## Spaca3 (Sperm acrosome membrane-associated protein 3) in Mus musculus

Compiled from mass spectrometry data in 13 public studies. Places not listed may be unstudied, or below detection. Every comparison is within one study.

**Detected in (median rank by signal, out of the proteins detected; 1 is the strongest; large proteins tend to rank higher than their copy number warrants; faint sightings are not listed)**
  sperm: #97 of 4200 (3 studies, 30 to 370)
  round spermatids: #1300 of 6100 (2 studies, 930 to 1800)
  testis: #1700 of 4000 (6 studies, 930 to 2400)

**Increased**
  round spermatids vs late diplotene spermatocytes [sorted male germ cells from mouse testis]: quantified only in Round spermatids (n=3)

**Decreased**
  Tmem232 knockout vs wild type [sperm from the cauda epididymis of 8-week-old male mice]: 2.3x (n=3)
  NHWD870 (4 mg/kg, 3 weeks) vs untreated [testis of six-week-old male C57 mice]: 1.9x (n=3)